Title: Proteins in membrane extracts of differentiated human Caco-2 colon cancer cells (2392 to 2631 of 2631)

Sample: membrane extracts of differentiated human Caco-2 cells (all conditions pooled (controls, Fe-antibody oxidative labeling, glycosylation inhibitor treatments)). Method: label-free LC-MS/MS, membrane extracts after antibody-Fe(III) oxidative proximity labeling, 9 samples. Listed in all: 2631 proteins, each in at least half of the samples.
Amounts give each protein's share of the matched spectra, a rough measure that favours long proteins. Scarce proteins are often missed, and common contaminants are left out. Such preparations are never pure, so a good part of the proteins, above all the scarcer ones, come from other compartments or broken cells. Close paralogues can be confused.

2392. ATP6V1A [P38606]  26 ppm, detected in 5 of 9, usual location: cytoplasm and cytosol
2393. AKR1A1 [P14550]  26 ppm, detected in 5 of 9, usual location: cytoplasm and cytosol
2394. TBK1 [Q9UHD2]  26 ppm, detected in 7 of 9, usual location: cytoplasm
2395. GALE [Q14376]  26 ppm, detected in 6 of 9
2396. PDE3B [Q13370]  26 ppm, detected in 5 of 9, usual location: membrane
2397. CLN8 [Q9UBY8]  26 ppm, detected in 7 of 9, usual location: endoplasmic reticulum
2398. SHPRH [Q149N8]  26 ppm, detected in 6 of 9
2399. TWF1 [Q12792]  26 ppm, detected in 5 of 9, usual location: cytoplasm and cytoskeleton
2400. C2CD2 [Q9Y426]  26 ppm, usual location: membrane
2401. MALL [Q13021]  26 ppm, detected in 7 of 9, usual location: membrane
2402. DYNLT1 [P63172]  26 ppm, detected in 5 of 9, usual location: Golgi and cytoplasm
2403. CLDN23 [Q96B33]  26 ppm, detected in 8 of 9, usual location: cell junction and tight junction
2404. MGAT2 [Q10469]  26 ppm, detected in 6 of 9, usual location: Golgi
2405. TMBIM6 [P55061]  26 ppm, detected in 8 of 9, usual location: endoplasmic reticulum
2406. NOL7 [Q9UMY1]  26 ppm, detected in 7 of 9, usual location: nucleus and nucleolus
2407. RHPN2 [Q8IUC4]  26 ppm, detected in 7 of 9, usual location: cytoplasm and perinuclear region
2408. DDAH2 [O95865]  26 ppm, detected in 5 of 9, usual location: cytoplasm and mitochondrion
2409. SYNCRIP [O60506]  26 ppm, detected in 6 of 9, usual location: cytoplasm and microsome
2410. SUGT1 [Q9Y2Z0]  26 ppm, detected in 6 of 9, usual location: cytoplasm and nucleus
2411. RDH10 [Q8IZV5]  26 ppm, detected in 5 of 9, usual location: microsome membrane and endoplasmic reticulum
2412. SLC19A1 [P41440]  26 ppm, detected in 6 of 9, usual location: cell membrane and apical cell membrane
2413. SRP72 [O76094]  26 ppm, detected in 5 of 9, usual location: cytoplasm and endoplasmic reticulum
2414. RAB2B [Q8WUD1]  26 ppm, detected in 8 of 9, usual location: cell membrane and endoplasmic reticulum
2415. SNRPD2 [P62316]  26 ppm, detected in 6 of 9, usual location: cytoplasm and cytosol
2416. NCBP1 [Q09161]  26 ppm, detected in 6 of 9, usual location: nucleus and cytoplasm
2417. LSS [P48449]  26 ppm, detected in 6 of 9, usual location: endoplasmic reticulum
2418. MAP2K1 [Q02750]  26 ppm, detected in 5 of 9, usual location: cytoplasm and cytoskeleton
2419. SYNGR1 [O43759]  26 ppm, detected in 7 of 9, usual location: cytoplasmic vesicle and secretory vesicle
2420. PSMD2 [Q13200]  26 ppm, detected in 5 of 9
2421. PDXK [O00764]  26 ppm, detected in 7 of 9, usual location: cytoplasm and cytosol
2422. MRPS21 [P82921]  26 ppm, detected in 7 of 9, usual location: mitochondrion
2423. EFCAB14 [O75071]  26 ppm, detected in 6 of 9
2424. MRPL57 [Q9BQC6]  26 ppm, detected in 7 of 9, usual location: mitochondrion
2425. SIN3A [Q96ST3]  26 ppm, detected in 6 of 9, usual location: nucleus and nucleolus
2426. MDH1 [P40925]  26 ppm, detected in 6 of 9, usual location: cytoplasm and cytosol
2427. DGLUCY [Q7Z3D6]  26 ppm, detected in 6 of 9, usual location: mitochondrion
2428. COPS2 [P61201]  26 ppm, detected in 7 of 9, usual location: cytoplasm and nucleus
2429. ABCB11 [O95342]  26 ppm, detected in 6 of 9, usual location: apical cell membrane and recycling endosome membrane
2430. ARPC1A [Q92747]  26 ppm, detected in 6 of 9, usual location: cytoplasm and cytoskeleton
2431. SLC25A25/SLC25A23 [Q6KCM7]  26 ppm, detected in 6 of 9, usual location: mitochondrion
2432. OXSR1 [O95747]  26 ppm, detected in 7 of 9, usual location: cytoplasm
2433. SLC6A4 [P31645]  26 ppm, detected in 7 of 9, usual location: cell membrane and endomembrane system
2434. TMEM260 [Q9NX78]  26 ppm, detected in 6 of 9, usual location: endoplasmic reticulum and membrane
2435. GLYR1 [Q49A26]  26 ppm, detected in 7 of 9, usual location: nucleus and chromosome
2436. ARFGAP1 [Q8N6T3]  26 ppm, detected in 6 of 9, usual location: cytoplasm and Golgi
2437. TCF25 [Q9BQ70]  26 ppm, detected in 5 of 9, usual location: nucleus and cytoplasm
2438. GLO1 [Q04760]  26 ppm, detected in 5 of 9
2439. MTG2 [Q9H4K7]  26 ppm, detected in 6 of 9, usual location: mitochondrion
2440. VILL [O15195]  26 ppm, detected in 5 of 9
2441. PATL1 [Q86TB9]  26 ppm, detected in 6 of 9, usual location: cytoplasm and p-body
2442. TMEM126B [Q8IUX1]  26 ppm, detected in 5 of 9, usual location: mitochondrion
2443. ZNF512 [Q96ME7]  26 ppm, detected in 5 of 9, usual location: nucleus
2444. FAM120A [Q9NZB2]  22 ppm, detected in 5 of 9, usual location: cytoplasm and cell membrane
2445. PRKRA [O75569]  22 ppm, usual location: cytoplasm and perinuclear region
2446. PSMB5 [P28074]  22 ppm, detected in 7 of 9, usual location: cytoplasm and nucleus
2447. SPECC1 [Q5M775]  22 ppm, detected in 5 of 9, usual location: nucleus and membrane
2448. ABHD11 [Q8NFV4]  22 ppm, detected in 5 of 9, usual location: mitochondrion
2449. PSMA3 [P25788]  22 ppm, usual location: cytoplasm and nucleus
2450. ARHGDIA [P52565]  22 ppm, detected in 5 of 9, usual location: cytoplasm
2451. CYBRD1 [Q53TN4]  22 ppm, detected in 8 of 9, usual location: cell membrane and apical cell membrane
2452. SLC9A1 [P19634]  22 ppm, detected in 5 of 9, usual location: cell membrane and basolateral cell membrane
2453. MLF2 [Q15773]  22 ppm, detected in 6 of 9, usual location: cytoplasm and nucleus
2454. KPNA6 [O60684]  22 ppm, detected in 6 of 9
2455. SSB [P05455]  22 ppm, detected in 6 of 9, usual location: nucleus
2456. DNAJC13 [O75165]  22 ppm, detected in 5 of 9, usual location: early endosome and early endosome membrane
2457. FRS2 [Q8WU20]  22 ppm, detected in 6 of 9, usual location: endomembrane system
2458. DDX39A [O00148]  22 ppm, detected in 7 of 9, usual location: nucleus and cytoplasm
2459. UBXN1 [Q04323]  22 ppm, detected in 6 of 9, usual location: cytoplasm
2460. DHRS3 [O75911]  22 ppm, detected in 5 of 9, usual location: membrane
2461. AURKA [O14965]  22 ppm, detected in 5 of 9, usual location: cytoplasm and cytoskeleton
2462. MICU2 [Q8IYU8]  22 ppm, detected in 6 of 9, usual location: mitochondrion
2463. TMEM127 [O75204]  22 ppm, detected in 5 of 9, usual location: cell membrane and cytoplasm
2464. EIF3CL/EIF3C [B5ME19]  22 ppm, detected in 6 of 9, usual location: cytoplasm
2465. REPIN1 [Q9BWE0]  22 ppm, detected in 7 of 9, usual location: nucleus and cytoplasm
2466. ACSL4 [O60488]  22 ppm, detected in 6 of 9, usual location: mitochondrion and peroxisome
2467. CCAR2 [Q8N163]  22 ppm, detected in 5 of 9, usual location: nucleus and cytoplasm
2468. PDK1 [Q15118]  22 ppm, detected in 5 of 9, usual location: mitochondrion
2469. H1-3 [P16402]  22 ppm, detected in 8 of 9, usual location: nucleus and chromosome
2470. CACYBP [Q9HB71]  22 ppm, detected in 6 of 9, usual location: nucleus and cytoplasm
2471. PSMB7 [Q99436]  22 ppm, detected in 5 of 9, usual location: cytoplasm and nucleus
2472. DKC1 [O60832]  22 ppm, detected in 5 of 9, usual location: nucleus and nucleolus
2473. SNRNP70 [P08621]  22 ppm, detected in 5 of 9, usual location: nucleus and nucleoplasm
2474. CHMP1B [Q7LBR1]  22 ppm, detected in 5 of 9, usual location: cytoplasm and cytosol
2475. LLGL1 [Q15334]  22 ppm, detected in 6 of 9, usual location: early endosome membrane and Golgi
2476. LEPROT [O15243]  22 ppm, detected in 8 of 9, usual location: Golgi and endosome membrane
2477. FAU [P62861]  22 ppm, detected in 8 of 9, usual location: cytoplasm and nucleus
2478. TMEM9 [Q9P0T7]  22 ppm, detected in 7 of 9, usual location: lysosome and late endosome membrane
2479. MAD1L1 [Q9Y6D9]  22 ppm, detected in 6 of 9, usual location: nucleus and chromosome
2480. UNC93B1 [Q9H1C4]  22 ppm, detected in 7 of 9, usual location: endoplasmic reticulum and endosome
2481. CTBP1 [Q13363]  22 ppm, detected in 5 of 9, usual location: cytoplasm and nucleus
2482. RAB29 [O14966]  22 ppm, detected in 5 of 9, usual location: cell membrane and cytoplasm
2483. MICAL2 [O94851]  22 ppm, detected in 5 of 9, usual location: nucleus and cytoplasm
2484. RPS6KA1 [Q15418]  22 ppm, detected in 5 of 9, usual location: nucleus and cytoplasm
2485. PPOX [P50336]  22 ppm, detected in 6 of 9, usual location: mitochondrion
2486. ARHGAP17 [Q68EM7]  22 ppm, detected in 5 of 9, usual location: membrane and cytoplasm
2487. AMFR [Q9UKV5]  22 ppm, detected in 5 of 9, usual location: endoplasmic reticulum
2488. TMEM115 [Q12893]  22 ppm, detected in 6 of 9, usual location: Golgi
2489. HPDL [Q96IR7]  22 ppm, detected in 5 of 9, usual location: mitochondrion
2490. SLC39A1 [Q9NY26]  22 ppm, detected in 6 of 9, usual location: cell membrane and endoplasmic reticulum
2491. MRPL22 [Q9NWU5]  22 ppm, detected in 5 of 9, usual location: mitochondrion
2492. MFSD9 [Q8NBP5]  22 ppm, detected in 5 of 9, usual location: membrane
2493. CYP26A1 [O43174]  22 ppm, detected in 5 of 9, usual location: endoplasmic reticulum and microsome membrane
2494. ADRM1 [Q16186]  22 ppm, detected in 7 of 9, usual location: cytoplasm and nucleus
2495. CACFD1 [Q9UGQ2]  22 ppm, detected in 7 of 9, usual location: cell membrane and cytoplasmic vesicle
2496. NAGPA [Q9UK23]  22 ppm, detected in 7 of 9, usual location: Golgi
2497. OSBPL6 [Q9BZF3]  22 ppm, detected in 7 of 9, usual location: cytoplasm and cytosol
2498. CSNK1A1/CSNK1A1L [P48729]  22 ppm, detected in 5 of 9, usual location: cytoplasm and cytoskeleton
2499. LIMCH1 [Q9UPQ0]  22 ppm, detected in 6 of 9, usual location: cytoplasm and cytoskeleton
2500. ZDHHC4 [Q9NPG8]  22 ppm, detected in 6 of 9, usual location: endoplasmic reticulum and Golgi
2501. MRPL11 [Q9Y3B7]  22 ppm, detected in 5 of 9, usual location: mitochondrion
2502. SUMO1 [P63165]  22 ppm, detected in 5 of 9, usual location: nucleus and cytoplasm
2503. SH3YL1 [Q96HL8]  22 ppm, detected in 6 of 9
2504. NDUFA6 [P56556]  22 ppm, detected in 6 of 9, usual location: mitochondrion
2505. STAT3 [P40763]  22 ppm, detected in 6 of 9, usual location: cytoplasm and nucleus
2506. TMEM259 [Q4ZIN3]  22 ppm, detected in 6 of 9, usual location: endoplasmic reticulum
2507. PPA1 [Q15181]  22 ppm, detected in 5 of 9, usual location: cytoplasm
2508. TUBA4A [P68366]  22 ppm, detected in 5 of 9, usual location: cytoplasm and cytoskeleton
2509. SORBS1 [Q9BX66]  22 ppm, detected in 5 of 9, usual location: cell junction and adherens junction
2510. RIPOR1 [Q6ZS17]  22 ppm, detected in 5 of 9, usual location: cytoplasm and Golgi
2511. ERG28 [Q9UKR5]  22 ppm, detected in 7 of 9, usual location: endoplasmic reticulum
2512. H2AX [P16104]  22 ppm, detected in 7 of 9, usual location: nucleus and chromosome
2513. MANBAL [Q9NQG1]  22 ppm, detected in 6 of 9, usual location: membrane
2514. UNC5B [Q8IZJ1]  22 ppm, detected in 5 of 9, usual location: cell membrane and membrane raft
2515. MACO1 [Q8N5G2]  22 ppm, detected in 5 of 9, usual location: nucleus and cell projection
2516. S100A13 [Q99584]  22 ppm, detected in 6 of 9, usual location: cytoplasm and secreted
2517. ACHE [P22303]  18 ppm, detected in 5 of 9, usual location: synapse and secreted
2518. GGH [Q92820]  18 ppm, detected in 6 of 9, usual location: secreted and extracellular space
2519. MCM5 [P33992]  18 ppm, detected in 5 of 9, usual location: nucleus and chromosome
2520. TMEM50A [O95807]  18 ppm, detected in 6 of 9, usual location: membrane
2521. RPL36AL [Q969Q0]  18 ppm, detected in 6 of 9, usual location: cytoplasm
2522. FKBP1A [P62942]  18 ppm, detected in 6 of 9, usual location: cytoplasm and cytosol
2523. SLC39A11 [Q8N1S5]  18 ppm, detected in 6 of 9, usual location: cell membrane and nucleus
2524. RPA2 [P15927]  18 ppm, detected in 6 of 9, usual location: nucleus and pml body
2525. TUBB2B [Q9BVA1]  18 ppm, detected in 5 of 9, usual location: cytoplasm and cytoskeleton
2526. PSMD11 [O00231]  18 ppm, detected in 5 of 9, usual location: nucleus and cytoplasm
2527. UBE2C [O00762]  18 ppm, detected in 6 of 9
2528. PSMF1 [Q92530]  18 ppm, detected in 6 of 9, usual location: cytoplasm and endoplasmic reticulum
2529. GYG1 [P46976]  18 ppm, detected in 5 of 9, usual location: cytoplasm and nucleus
2530. GDPD2 [Q9HCC8]  18 ppm, detected in 6 of 9, usual location: cell membrane and cytoplasm
2531. MRPL50 [Q8N5N7]  18 ppm, detected in 5 of 9, usual location: mitochondrion
2532. GTF3C4 [Q9UKN8]  18 ppm, detected in 6 of 9, usual location: nucleus
2533. NARS2 [Q96I59]  18 ppm, detected in 5 of 9, usual location: mitochondrion
2534. TNFRSF10D [Q9UBN6]  18 ppm, detected in 6 of 9, usual location: membrane
2535. LYSMD3 [Q7Z3D4]  18 ppm, detected in 6 of 9, usual location: cell membrane and Golgi
2536. PLLP [Q9Y342]  18 ppm, detected in 6 of 9, usual location: cell membrane and myelin membrane
2537. MRPL24 [Q96A35]  18 ppm, detected in 5 of 9, usual location: mitochondrion
2538. USP30 [Q70CQ3]  18 ppm, detected in 5 of 9, usual location: mitochondrion
2539. RTRAF [Q9Y224]  18 ppm, detected in 6 of 9, usual location: nucleus and cytoplasm
2540. HNRNPDL [O14979]  18 ppm, detected in 6 of 9, usual location: nucleus and cytoplasm
2541. ELAVL1 [Q15717]  18 ppm, detected in 5 of 9, usual location: cytoplasm and nucleus
2542. SHC1 [P29353]  18 ppm, detected in 6 of 9, usual location: cytoplasm and cell junction
2543. HNF4A [P41235]  18 ppm, detected in 5 of 9, usual location: nucleus
2544. MIX23 [Q4VC31]  18 ppm, detected in 5 of 9
2545. TMPRSS2 [O15393]  18 ppm, detected in 5 of 9, usual location: cell membrane and secreted
2546. PRNP [P04156]  18 ppm, detected in 6 of 9, usual location: cell membrane and Golgi
2547. SGCE [O43556]  18 ppm, detected in 6 of 9, usual location: cell membrane and sarcolemma
2548. RCN2 [Q14257]  18 ppm, detected in 5 of 9, usual location: endoplasmic reticulum
2549. SEZ6L2 [Q6UXD5]  18 ppm, detected in 5 of 9, usual location: cell membrane and endoplasmic reticulum
2550. FAM174B [Q3ZCQ3]  18 ppm, detected in 5 of 9, usual location: cell membrane and Golgi
2551. TXNDC12 [O95881]  18 ppm, detected in 5 of 9, usual location: endoplasmic reticulum
2552. PPP1R9B [Q96SB3]  18 ppm, detected in 5 of 9, usual location: cytoplasm and cytoskeleton
2553. PDE12 [Q6L8Q7]  18 ppm, detected in 6 of 9, usual location: mitochondrion
2554. PI4K2B [Q8TCG2]  18 ppm, detected in 6 of 9, usual location: cytoplasm and cytosol
2555. EMC10 [Q5UCC4]  18 ppm, detected in 6 of 9, usual location: endoplasmic reticulum and secreted
2556. TOMM40L [Q969M1]  18 ppm, detected in 6 of 9, usual location: mitochondrion
2557. CDH16 [O75309]  18 ppm, detected in 5 of 9, usual location: cell membrane
2558. NIPA2 [Q8N8Q9]  18 ppm, detected in 5 of 9, usual location: cell membrane and early endosome
2559. AIFM2 [Q9BRQ8]  18 ppm, detected in 5 of 9, usual location: lipid droplet and cell membrane
2560. DECR2 [Q9NUI1]  18 ppm, detected in 5 of 9, usual location: peroxisome
2561. IGF2BP2 [Q9Y6M1]  18 ppm, detected in 5 of 9, usual location: nucleus and cytoplasm
2562. KIFC1 [Q9BW19]  18 ppm, detected in 5 of 9, usual location: nucleus and cytoplasm
2563. NDST1 [P52848]  18 ppm, detected in 5 of 9, usual location: Golgi
2564. CCDC167 [Q9P0B6]  18 ppm, detected in 5 of 9, usual location: membrane
2565. PSME2 [Q9UL46]  18 ppm, detected in 5 of 9
2566. PTK2B [Q14289]  18 ppm, detected in 6 of 9, usual location: cytoplasm and perinuclear region
2567. TGFBR2 [P37173]  18 ppm, detected in 5 of 9, usual location: cell membrane and membrane raft
2568. RAB43 [Q86YS6]  18 ppm, detected in 6 of 9, usual location: cytoplasmic vesicle and phagosome
2569. NPLOC4 [Q8TAT6]  18 ppm, detected in 6 of 9, usual location: cytoplasm and cytosol
2570. NOP53 [Q9NZM5]  18 ppm, detected in 5 of 9, usual location: nucleus and nucleolus
2571. EPHB2 [P29323]  18 ppm, detected in 5 of 9, usual location: cell membrane and cell projection
2572. MAP1S [Q66K74]  18 ppm, detected in 5 of 9, usual location: nucleus and cytoplasm
2573. KIF23 [Q02241]  18 ppm, detected in 5 of 9, usual location: nucleus and cytoplasm
2574. ZC3HAV1L [Q96H79]  18 ppm, detected in 5 of 9
2575. PRELID1 [Q9Y255]  18 ppm, detected in 5 of 9, usual location: mitochondrion
2576. TOR1B [O14657]  18 ppm, detected in 5 of 9, usual location: endoplasmic reticulum and nucleus
2577. RHBDD2 [Q6NTF9]  18 ppm, detected in 6 of 9, usual location: Golgi
2578. HMGCL [P35914]  17 ppm, detected in 5 of 9, usual location: mitochondrion and peroxisome
2579. TMEM39A [Q9NV64]  17 ppm, detected in 6 of 9, usual location: endoplasmic reticulum
2580. NELFCD [Q8IXH7]  17 ppm, detected in 5 of 9, usual location: nucleus
2581. GSDMD [P57764]  17 ppm, detected in 5 of 9, usual location: cytoplasm and cytosol
2582. AP1AR [Q63HQ0]  17 ppm, detected in 5 of 9, usual location: Golgi and late endosome
2583. GART [P22102]  13 ppm, detected in 5 of 9
2584. RRP1B [Q14684]  13 ppm, detected in 5 of 9, usual location: nucleus and nucleolus
2585. AGR3 [Q8TD06]  13 ppm, detected in 5 of 9, usual location: endoplasmic reticulum
2586. RFC3 [P40938]  13 ppm, detected in 5 of 9, usual location: nucleus
2587. ZNF708 [P17019]  13 ppm, detected in 5 of 9, usual location: nucleus
2588. DNM1L [O00429]  13 ppm, detected in 5 of 9, usual location: cytoplasm and cytosol
2589. COX11 [Q9Y6N1]  13 ppm, detected in 5 of 9, usual location: mitochondrion
2590. PCYOX1L [Q8NBM8]  13 ppm, detected in 5 of 9, usual location: secreted
2591. RICTOR [Q6R327]  13 ppm, detected in 5 of 9, usual location: cell membrane and endoplasmic reticulum
2592. AP1M2 [Q9Y6Q5]  13 ppm, detected in 5 of 9, usual location: Golgi and cytoplasmic vesicle
2593. PLP2 [Q04941]  13 ppm, detected in 5 of 9, usual location: membrane
2594. KHSRP [Q92945]  13 ppm, detected in 5 of 9, usual location: nucleus and cytoplasm
2595. TMCC1 [O94876]  13 ppm, detected in 5 of 9, usual location: endoplasmic reticulum
2596. PSMB2 [P49721]  13 ppm, detected in 5 of 9, usual location: cytoplasm and nucleus
2597. PRSS23 [O95084]  13 ppm, detected in 5 of 9, usual location: secreted
2598. SEC61A2 [Q9H9S3]  13 ppm, detected in 5 of 9, usual location: endoplasmic reticulum
2599. PLPP3 [O14495]  13 ppm, detected in 5 of 9, usual location: cell membrane and basolateral cell membrane
2600. RNF5 [Q99942]  13 ppm, detected in 5 of 9, usual location: cell membrane and mitochondrion
2601. MRPL20 [Q9BYC9]  13 ppm, detected in 5 of 9, usual location: mitochondrion
2602. POMGNT1 [Q8WZA1]  13 ppm, detected in 5 of 9, usual location: Golgi
2603. CD14 [P08571]  13 ppm, detected in 5 of 9, usual location: cell membrane and secreted
2604. WDR37 [Q9Y2I8]  13 ppm, detected in 5 of 9, usual location: cytoplasm and nucleus
2605. HSPH1 [Q92598]  13 ppm, detected in 5 of 9, usual location: cytoplasm
2606. PSMD12 [O00232]  13 ppm, detected in 5 of 9
2607. ACO1 [P21399]  13 ppm, detected in 5 of 9, usual location: cytoplasm and cytosol
2608. BAD [Q92934]  13 ppm, detected in 5 of 9, usual location: mitochondrion and cytoplasm
2609. DDX49 [Q9Y6V7]  13 ppm, detected in 5 of 9, usual location: nucleus and nucleolus
2610. TTYH3 [Q9C0H2]  13 ppm, detected in 5 of 9, usual location: cell membrane
2611. TDRKH [Q9Y2W6]  13 ppm, detected in 5 of 9, usual location: cytoplasm and mitochondrion
2612. GRAMD4 [Q6IC98]  13 ppm, detected in 5 of 9, usual location: mitochondrion and endoplasmic reticulum
2613. MRPS24 [Q96EL2]  13 ppm, detected in 5 of 9, usual location: mitochondrion
2614. PSME1 [Q06323]  13 ppm, detected in 5 of 9
2615. STAG1 [Q8WVM7]  13 ppm, detected in 5 of 9, usual location: nucleus and chromosome
2616. TRIM14 [Q14142]  13 ppm, detected in 5 of 9, usual location: mitochondrion and cytoplasmic vesicle
2617. PSPC1 [Q8WXF1]  13 ppm, detected in 5 of 9, usual location: nucleus and nucleolus
2618. ADGRG7 [Q96K78]  13 ppm, detected in 5 of 9, usual location: membrane
2619. NUP85 [Q9BW27]  13 ppm, detected in 5 of 9, usual location: nucleus and nuclear pore complex
2620. TMEM184C [Q9NVA4]  13 ppm, detected in 5 of 9, usual location: membrane
2621. PSMD14 [O00487]  13 ppm, detected in 5 of 9
2622. C1GALT1C1 [Q96EU7]  13 ppm, detected in 5 of 9, usual location: membrane
2623. AP1S1 [P61966]  13 ppm, detected in 5 of 9, usual location: Golgi and cytoplasmic vesicle membrane
2624. CUL1 [Q13616]  13 ppm, detected in 5 of 9
2625. VPS52 [Q8N1B4]  13 ppm, detected in 5 of 9, usual location: Golgi and endosome membrane
2626. NGDN [Q8NEJ9]  13 ppm, detected in 5 of 9, usual location: nucleus and nucleolus
2627. EEF1D [P29692]  13 ppm, detected in 5 of 9, usual location: nucleus
2628. GCSH [P23434]  13 ppm, detected in 5 of 9, usual location: mitochondrion
2629. ELOB [Q15370]  13 ppm, detected in 5 of 9, usual location: nucleus
2630. PDZD11 [Q5EBL8]  13 ppm, detected in 5 of 9, usual location: secreted and cytoplasm
2631. SELENOS [Q9BQE4]  13 ppm, detected in 5 of 9, usual location: endoplasmic reticulum and cytoplasm